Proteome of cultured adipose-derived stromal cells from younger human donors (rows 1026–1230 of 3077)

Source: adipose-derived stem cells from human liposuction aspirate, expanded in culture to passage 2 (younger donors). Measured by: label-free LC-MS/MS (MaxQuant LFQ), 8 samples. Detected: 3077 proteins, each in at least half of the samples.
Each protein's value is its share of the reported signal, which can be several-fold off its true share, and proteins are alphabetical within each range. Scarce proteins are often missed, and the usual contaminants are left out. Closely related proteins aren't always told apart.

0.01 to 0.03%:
ACOT7; ACTR1B; ADK; AHSA1; ALDH2; ALDH7A1; ALDH9A1; AP2S1; APOL2; ARL6IP5; ATE1; ATP6V1B2; BICD2; CCAR2; CDK5RAP3.
CLTB; CMPK1; COX4I1; CRABP2; CSNK2A1/CSNK2A3; CTPS1; CYB5B; DDB1; DLAT; DNAJB4; DPY30; DPYSL3; DST; ECI2; EIF2A.
EIF3J; EIF4E; EIF5B; ERGIC1; EWSR1; GDI1; GNAS; GOLGA2; GREM1; GRPEL1; GSTK1; GTF2I; HM13; HP1BP3; HPRT1.
JPT1; KYAT3; LGMN; LONP1; LRRC32; MAP1A; METTL13; MGLL; MRPL22; MTHFD2; MYH10; NUDC; NUMA1; NUP35; OSTF1.
PALM2AKAP2; PDHA1; PFDN2; PFDN5; PFDN6; PML; PPIC; PRKDC; PRMT5; PSMD6; PSMD8; PXN; RAB18; RAI14; RANGAP1.
RDX; REXO2; RRP9; RRS1; SF1; SF3A1; SF3A3; SF3B6; SFXN3; SNRPF; SOD2; SON; SPCS2; SRP54; SRP68.
STT3A; SUGT1; SUSD2; SYAP1; TBCB; TFG; THRAP3; TMEM43; TMX1; TOMM6; TTLL12; TWF2; TXNDC12; TXNL1; UQCRFS1/UQCRFS1P1.
UQCRH; USP10; UTRN; YBX3.

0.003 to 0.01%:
ADAR; AHCYL1; AIMP1; AIMP2; AK2; AKAP12; ALDH1L2; AP1G1; AP2A2; ARFGAP1; ARMCX3; ARPC1A; ASNS; ATAD3A; ATOX1; BAX; BPNT2; BTF3L4; CARHSP1; CAV2; CD9; CLUH; CNDP2; COL5A2; CORO1B; CTSL; DDX18; DDX19A.
DDX39A; DDX46; DNM1L; DSP; EIF4G2; ENPP1; ETFB; FAM98A; FSTL1; GBA1; GLB1; GMPS; GNAI3; GNAQ; GNPNAT1; GPX1; HLA-C; ITGA3; KIF5B; KRT18; KRT19; LSM2; LUC7L3; MAGOHB; MAP2K2; MCTS1; MGST3; MPRIP.
MRTO4; MTCH2; NDUFB9; NDUFS8; NPM3; NRAS; NUP155; PAFAH1B1; PAK2; PDCD11; PDCD5; PDIA5; PDXDC1; PDXK; PFN2; PLP2; PPME1; PSMB4; PSMD12; PSME1; PSME3; PURB; RAD21; RBM39; RBMS1; SBDS; SERPINB6; SFXN1.
SH3BP4; SLC39A14; SPATS2L; SRI; TCIRG1; TIMM13; TMOD3; TUBG1/TUBG2; TWF1; UBQLN1; UQCRB; USP7.